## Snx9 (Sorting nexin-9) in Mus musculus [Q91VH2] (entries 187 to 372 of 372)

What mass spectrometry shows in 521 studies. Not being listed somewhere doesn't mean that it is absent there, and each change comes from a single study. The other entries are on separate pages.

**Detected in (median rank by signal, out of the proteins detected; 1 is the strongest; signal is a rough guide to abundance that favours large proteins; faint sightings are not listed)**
bone marrow-derived dendritic cells (Mus musculus with Murine coronavirus); #1700 of 2600 (1 study)
hepatoma cells; #3100 of 8600 (1 study)
Neuro-2a cells; #2800 of 7200 (2 studies, 2300 to 3400)
neuroblastoma tumor; #3000 of 8200 (2 studies, 2500 to 3600)
bone marrow-derived dendritic cells; #1800 of 2900 (2 studies, 1600 to 2000)
granulosa cells; #1900 of 3200 (1 study)
round spermatids; #2900 of 7000 (1 study)
GT1-7 cells; #2200 of 4200 (1 study)
leukemia stem cells; #2700 of 6100 (2 studies, 1200 to 4200)
heart; #2400 of 4700 (16 studies, middle half 2200 to 2800)
forepaw; #2100 of 3500 (1 study)
lineage-negative bone marrow cells; #2200 of 4000 (1 study)
synovial fluid cells; #2000 of 3100 (1 study)
bone marrow pro/pre-B cells; #2300 of 4200 (1 study)
prostate; #2000 of 3100 (2 studies)
heart left ventricle; #2600 of 5000 (3 studies, 2400 to 2800)
T-cell blasts; #2300 of 4100 (1 study)
bone marrow monocytes; #2300 of 4100 (1 study)
cerebellum; #3000 of 6600 (3 studies, 2900 to 4100)
cardiac outflow tract; #2900 of 6200 (1 study)
pancreatic epithelial cells; #2700 of 5400 (1 study)
testis; #3100 of 7200 (5 studies, 2300 to 3900)
preCFU-E bone marrow progenitors; #2500 of 4400 (1 study)
tibialis anterior muscle; #2100 of 3000 (1 study)
Hoxb8-derived neutrophils; #2400 of 3900 (1 study)
pancreatic cancer cells; #3200 of 7100 (1 study)
cardiomyocytes; #2900 of 5800 (2 studies)
preMegE bone marrow progenitors; #2500 of 4200 (1 study)
prefrontal cortex; #3000 of 6200 (1 study)
alveolar type 2 cells; #2400 of 3700 (1 study)
somites; #3400 of 7500 (1 study)
fetal liver HSPCs; #2200 of 3300 (1 study)
Y1 cells; #2300 of 3400 (1 study)
right atrium; #2900 of 5500 (2 studies)
skeletal muscle; #2700 of 4600 (5 studies, 2400 to 3100)
forearm bone; #3200 of 6400 (1 study)
embryonic stem cells; #3200 of 6400 (10 studies, middle half 2900 to 3800)
left atrium; #2900 of 5300 (2 studies)
posterior presomitic mesoderm; #3500 of 7400 (1 study)
femur; #3300 of 6200 (1 study)
back skin; #2500 of 3600 (1 study)
soleus muscle; #2900 of 4900 (4 studies, 2600 to 3400)
anterior presomitic mesoderm; #3600 of 7500 (1 study)
pelvis; #3300 of 6100 (1 study)
hippocampus; #3600 of 6900 (6 studies, 2000 to 4400)
quadriceps muscle; #3000 of 4700 (2 studies, 2400 to 3700)
thalamus; #4100 of 8800 (1 study)
calvaria; #3000 of 4600 (1 study)
left ventricle; #3100 of 4900 (3 studies, 3000 to 3200)
right ventricle; #3100 of 4900 (2 studies, 3100 to 3200)
striatum; #3900 of 7200 (4 studies, 1300 to 4800)
brain; #3700 of 6500 (12 studies, middle half 2800 to 4300)
neural retina; #3400 of 5300 (1 study)
neural stem cells; #3800 of 6500 (2 studies, 2000 to 5500)
hippocampal neurons; #4100 of 7300 (2 studies, 3200 to 5000)
midbrain; #3500 of 5100 (1 study)
retina; #4200 of 7300 (3 studies, 3900 to 4800)
bone marrow inflammatory monocytes; #4200 of 6700 (1 study)
head; #3900 of 5800 (1 study)
cerebral cortex; #4300 of 6800 (1 study)
hypothalamus; #4500 of 7100 (3 studies, 3300 to 4800)
mammary xenograft tumor (Homo sapiens with Mus musculus); #5200 of 8100 (1 study)
hippocampal graft (Homo sapiens with Mus musculus); #5200 of 7600 (1 study)

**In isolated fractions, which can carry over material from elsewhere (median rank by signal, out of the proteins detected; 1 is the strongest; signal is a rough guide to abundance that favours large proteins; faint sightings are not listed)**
E0771 LM2 cells, plasma membrane; #250 of 3300 (1 study)
embryonic fibroblasts, chromatin gradient fraction 5; #110 of 570 (1 study)
embryonic fibroblasts, chromatin gradient fraction 4; #210 of 1900 (1 study)
dermal microvascular endothelial cells, extracellular vesicles; #330 of 3300 (1 study)
C2C12 cells, cytoplasm; #500 of 6900 (1 study)
RAW264.7 cells, exosomes; #210 of 790 (1 study)
kidney, nuclear extract; #750 of 7200 (1 study)
J774 macrophages, light membranes; #600 of 3100 (1 study)
T-cell blasts, exosomes; #610 of 3100 (1 study)
skeletal muscle, insoluble fraction; #490 of 1800 (1 study)
lung, nuclear extract; #1100 of 7400 (1 study)
small intestinal epithelial cells, cytosol; #910 of 4900 (1 study)
T-cell blasts, T-cell immunological synaptosomes; #800 of 3300 (1 study)
embryonic fibroblasts, membranes; #900 of 3700 (1 study)
liver, nuclear extract; #1200 of 6500 (1 study)
brain endothelial cells, extracellular vesicles; #1100 of 4900 (1 study)
primary myoblasts, cytoplasm; #970 of 3800 (1 study)
C2C12 cells, nucleus; #1400 of 5800 (1 study)
gonadal white adipocytes, culture medium; #1600 of 6900 (1 study)
small intestinal epithelial cells, membranes; #1500 of 6400 (1 study)
brown adipose tissue, mitochondria; #1300 of 4300 (1 study)
bone marrow, cytoplasm; #1700 of 7300 (1 study)
liver, cytoplasm; #1700 of 6600 (1 study)
brain microvessels, microvascular fragments; #2100 of 9100 (1 study)
bone marrow, membranes; #2500 of 8900 (1 study)

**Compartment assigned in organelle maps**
cytosol; RAW264.7 cells
plasma membrane; liver

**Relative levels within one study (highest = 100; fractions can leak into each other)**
kidney 100, liver 81, brain 40
spleen 100, kidney 23, lung 19
late 2-cell embryo 100, 4-cell embryo 99, 8-cell embryo 98, MII oocytes 97, down to blastocyst 42
cultured microglia 100, BV-2 cells 28, microglia 18
kidney 100, liver 61, brain 27
kidney 100, stomach 90, subcutaneous white adipose tissue 81, lung 78, down to brain 19
paw skin 100, sciatic nerve 68, dorsal root ganglion 49, dorsal spinal cord 24
fractions of neural stem cells: nucleus 100, whole 48, cytosol 45
olfactory bulb 100, septum 93, cerebellum 86, striatum 70, down to frontal cortex 45
fractions of 4T1 cells: large extracellular vesicles 100, small extracellular vesicles 81, 2800 g pellet 51, blebbisomes 49, down to motile vesicles 29

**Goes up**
Lactobacillus reuteri lysate vs untreated, day 8 of differentiation, in 3T3-L1 adipocytes differentiated in culture: 1.6-fold (n=4)
trametinib plus nintedanib (3 days) vs untreated, in secreted proteins in concentrated culture supernatant of mouse 9091 pancreatic cancer cells: 2-fold (n=3)
trametinib plus nintedanib (7 days) vs untreated, in secreted proteins in concentrated culture supernatant of mouse 9091 pancreatic cancer cells: 2.2-fold (n=3)
rapamycin vs no rapamycin, both with anti-IgM + anti-CD40 + IL-4, in primary B cells from mouse lymph nodes, activated in culture: 2.2-fold (n=3)
Compound 27 Elovl1 inhibitor (7 days) vs vehicle, in membrane fraction of bone marrow cells from INR leukemic mice co-cultured with bone marrow endothelial cells: 1.6-fold (n=3)
leukemia with heterozygous mutant IL7R vs control pro/pre-B cells, in sorted CD45-intermediate B220-intermediate IgM-negative pro- and pre-B cell precursors from bone marrow of mice: 1.8-fold (n=3)
4 weeks vs 1 week of age, in brain of C57BL/6J mice: 1.7-fold (n=9)
Zbed6 knockout vs wild type, in C2C12 mouse myoblast cells: 1.6-fold
Foxk1 knockout vs wild type, CD3/CD28 stimulation for 24 h, in CD8+ T cells from wild-type mice: 2-fold (n=4)
CD3/CD28 stimulation for 48 h vs not stimulated, Foxk1 knockout, in CD8+ T cells from wild-type mice: 6.7-fold (n=4)
lysolecithin lesion at 7 dpi vs no injection, in corpus callosum of mice: 1.5-fold (n=4)
lysolecithin lesion at 14 dpi vs no injection, in corpus callosum of mice: 1.5-fold (n=5)
8 weeks high-fat diet vs 8 weeks regular chow, in epididymal visceral white adipose tissue of mice: 3-fold (n=5)
4 weeks high-fat diet then 4 weeks chow vs 8 weeks regular chow, in epididymal visceral white adipose tissue of mice: 3.2-fold (n=5)
96 h vs 0 h, in mouse embryonic stem cell-derived gastruloids: 1.5-fold (n=3)
120 h vs 0 h, in mouse embryonic stem cell-derived gastruloids: 1.8-fold (n=3)
differentiated enterocyte-like state (Wnt inhibition with IWP-2) vs crypt-like state (Wnt stimulation with CHIR99021), in mini-gut organoids grown from mouse Lgr5+ intestinal stem cells in Matrigel: 2.8-fold (n=3)
differentiated (Wnt inhibition, IWP-2) vs crypt-like (Wnt stimulation, CHIR99021), in mini-gut organoids grown in Matrigel from mouse Lgr5+ intestinal stem cells: 2.8-fold (n=3)
bleomycin vs saline, in Vcan heterozygous mice, in lung tissue of mice: 2.8-fold (n=3)
day 21 vs day 7 of osteogenic differentiation, in matrix vesicles isolated from extracellular matrix of MC3T3-E1 mouse osteoblast cultures: 1.4-fold (n=3)
valinomycin with oleic acid vs valinomycin alone, in mouse NIH-3T3 fibroblasts: 2.2-fold (n=3)
postnatal day 5 vs day 2, in oocytes isolated from mouse ovaries: 2.4-fold (n=6)
postnatal day 15 vs day 10, in oocytes isolated from mouse ovaries: 1.7-fold (n=6)
Ube2h conditional knockout vs wild type, in sorted blood reticulocytes of mice: 1.5-fold (n=3)
Pkp2 conditional knockout vs control, in right ventricle of mice: 1.6-fold (n=5)
high-fat diet, L-NAME and chronic hypoxia vs standard chow diet, in right ventricle of adult mice: 1.6-fold (n=4)
4 weeks vs 1 week of age, in spleen of C57BL/6J mice: 1.7-fold (n=10)
smooth muscle-specific LRP1 knockout vs wild type, in superior mesenteric artery of 14-week-old mice: 2.1-fold (n=4)

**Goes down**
anti-CD40 + IL-4 (40 h) vs naive, in B cells purified from lymph nodes of adult C57BL/6 mice: 1.9-fold (n=3)
anti-IgM + anti-CD40 + IL-4 (40 h) vs naive, in B cells purified from lymph nodes of adult C57BL/6 mice: 1.6-fold (n=3)
anti-IgM + IL-4 (40 h) vs naive, in B cells purified from lymph nodes of adult C57BL/6 mice: 1.6-fold (n=3)
M1 polarisation vs M0, c-Rel knockout macrophages, in conditioned medium (secretome) of cultured c-Rel knockout mouse bone marrow-derived macrophages: quantified only in KO M0 (n=4)
PD184352 (2 uM) vs no inhibitor, both GP33-stimulated for 24 h, in CD8 T cells sorted from lymph nodes of P14 TCR-transgenic mice after in vitro peptide stimulation: 2.3-fold (n=3)
CYLD-deficient vs wild-type, day 4 of reprogramming, in mouse embryonic fibroblasts and early iPSC colonies during reprogramming with Yamanaka factors: 1.6-fold (n=3)
day 3 vs day 0 of reprogramming, wild-type, in mouse embryonic fibroblasts and early iPSC colonies during reprogramming with Yamanaka factors: 2.7-fold (n=3)
day 3 vs day 0 of reprogramming, CYLD-deficient, in mouse embryonic fibroblasts and early iPSC colonies during reprogramming with Yamanaka factors: 2-fold (n=3)
CHIR99021 only (PD0325901 withdrawn) for 3 days vs 2iL, in mouse E14Tg2a embryonic stem cells: quantified only in 2iL control (n=3)
Pam3CSK4 (100 ng/mL, 6 h) vs untreated, in immortalized bone-marrow-derived macrophages from mice: 1.7-fold (n=3)
extracellular Kdo2-lipid A (1 ng/mL, 24 h) vs untreated, in immortalized bone-marrow-derived macrophages from mice: 1.5-fold (n=3)
transfected Kdo2-lipid A (1 ng/mL, 24 h) vs untreated, in immortalized bone-marrow-derived macrophages from mice: 1.6-fold (n=3)
Pam3CSK4 priming then transfected Kdo2-lipid A vs untreated, in immortalized bone-marrow-derived macrophages from mice: 1.8-fold (n=3)
Pam3CSK4 priming then transfected lipid IVa vs untreated, in immortalized bone-marrow-derived macrophages from mice: 1.7-fold (n=3)
wild-type Citrobacter rodentium infection vs uninfected, in intestinal epithelial cells isolated from the colon of mice: 1.4-fold (n=2)
liver-specific Lonp1 knockout vs wild type, in liver of mice: 1.7-fold (n=3)
IL-4 and IL-33 vs untreated, in cultured primary mouse mast cells: 1.6-fold (n=4)
IgE, IL-4 and IL-33 vs untreated, in cultured primary mouse mast cells: 1.6-fold (n=4)
APP NL-G-F knock-in vs wild type, 12 months old, in CD11b-positive microglia isolated from cerebrum of mice: 1.6-fold (n=3)
4F mini-oocytes (day 21) vs in vivo fully grown oocytes, in oocyte-like cells (mini-oocytes) induced in culture from mouse embryonic stem cells vs fully grown oocytes collected from ovaries of mice: 3.4-fold (n=3)
8F mini-oocytes (day 21) vs in vivo fully grown oocytes, in oocyte-like cells (mini-oocytes) induced in culture from mouse embryonic stem cells vs fully grown oocytes collected from ovaries of mice: 1.6-fold (n=3)
valinomycin vs vehicle, in mouse NIH-3T3 fibroblasts: 14-fold (n=3)
ERK inhibitor (24 h) vs DMSO, in primary myoblasts isolated from mouse gastrocnemius muscle and expanded in culture: 1.9-fold (n=3)

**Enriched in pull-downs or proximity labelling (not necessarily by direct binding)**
FLAG-C18ORF25 pull-down vs FLAG-GFP alone, basal state, in anti-FLAG pull-downs from mouse C2C12 myotubes expressing FLAG-C18ORF25 vs anti-FLAG pull-downs from mouse C2C12 myotubes expressing FLAG-GFP: 3.4-fold (n=4)
BIN1 isoform 1-TurboID vs cytosolic TurboID proximity labeling, in streptavidin pull-downs of TurboID-biotinylated proteins from hippocampus-cortex of adult C57BL/6J mice expressing TurboID in neurons after 5 days of biotin in drinking water: 2.3-fold (n=9)

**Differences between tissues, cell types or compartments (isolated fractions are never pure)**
MoVes vs small EVs, in extracellular vesicles from mouse 4T1 breast cancer cells: 2.5-fold lower (n=3)
MoVes vs large EVs, in extracellular vesicles from mouse 4T1 breast cancer cells: 4-fold lower (n=3)
brain capillary fraction vs whole brain lysate, in Mus musculus: 4.8-fold higher (n=4)
isolated brain endothelial cells vs full brain tissue, in Mus musculus: 5-fold higher (n=4)
cerebellum vs frontal cortex, in Mus musculus: 1.8-fold higher (n=8)
cTECs vs mTECs, in Mus musculus: 1.4-fold higher (n=3)
dorsal spinal cord vs dorsal root ganglia, in Mus musculus: 1.9-fold lower (n=6)
villi vs crypts, both pair-fed, in Mus musculus: 2-fold higher (n=7)
kidney vs brain, in Mus musculus: 2.5-fold higher (n=2)
kidney vs brain, in Mus musculus: 3.6-fold higher (n=2)
kidney vs liver, ZT4, in Mus musculus nuclear extract: 1.9-fold higher (n=3)
kidney vs liver, ZT10, in Mus musculus nuclear extract: 1.6-fold higher (n=3)
Lgr5-high cells vs Lgr5-low cells, in Mus musculus: 1.6-fold lower (n=12)
liver vs brain, in Mus musculus: 2-fold higher (n=2)
liver vs brain, in Mus musculus: 2.2-fold higher (n=2)
nucleus vs whole cell input, in mouse neural stem cells: 2.1-fold higher (n=4)
nucleus vs cytosol, in mouse neural stem cells: 2.2-fold higher (n=4)
pDC vs cDC1, in Mus musculus: 2.8-fold higher (n=4)
pDC vs cDC2, in Mus musculus: 2.5-fold higher (n=4)
TIS vs parental cell lysate, in Mus musculus T-cell blasts: 9.3-fold higher (n=3)
exosomes vs parental cell lysate, in Mus musculus T-cell blasts: 23-fold higher (n=3)
TIS vs parental cell lysate, in Mus musculus T-cell blasts: 8.4-fold higher (n=3)
exosomes vs parental cell lysate, in Mus musculus T-cell blasts: 3.6-fold higher (n=3)
tendon vs central muscle, in soleus muscle of mice, dissected into parts: 4.7-fold higher (n=4)
tendon vs muscle-tendon junction, in soleus muscle of mice, dissected into parts: 3-fold higher (n=4)
thymus vs spleen, in Mus musculus: quantified only in spleen (n=3)

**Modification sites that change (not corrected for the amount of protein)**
S175 phosphorylation (Q91VH2): insulin stimulation vs no insulin, both untreated, in 3T3-L1 adipocytes differentiated in culture from fibroblasts: 2.3-fold higher (n=4)
S175 phosphorylation (Q91VH2): insulin (100 nM, 10 min) vs no insulin, in control cells, in mouse 3T3-L1 adipocytes differentiated in culture: 1.9-fold higher (n=6)
S175 phosphorylation (Q91VH2): insulin (100 nM, 10 min) vs no insulin, in dexamethasone-treated cells, in mouse 3T3-L1 adipocytes differentiated in culture: 2.6-fold higher (n=4)
S175 phosphorylation (Q91VH2): insulin (100 nM, 10 min) vs no insulin, in MPQ-treated cells, in mouse 3T3-L1 adipocytes differentiated in culture: 2-fold higher (n=4)
S175 phosphorylation (Q91VH2): insulin (100 nM, 10 min) vs no insulin, in antimycin A-treated cells, in mouse 3T3-L1 adipocytes differentiated in culture: 1.5-fold higher (n=4); this study has 2 more such comparisons
Y177 phosphotyrosine (Q91VH2): Fgfr2 lacking exon 18 vs full-length Fgfr2, in mouse NMuMG mammary epithelial cells stably expressing the indicated construct: 3.9-fold higher (n=3)
Y219 phosphotyrosine (Q91VH2): Fgfr2 lacking exon 18 vs full-length Fgfr2, in mouse NMuMG mammary epithelial cells stably expressing the indicated construct: quantified only in Fgfr2-dE18 (n=3)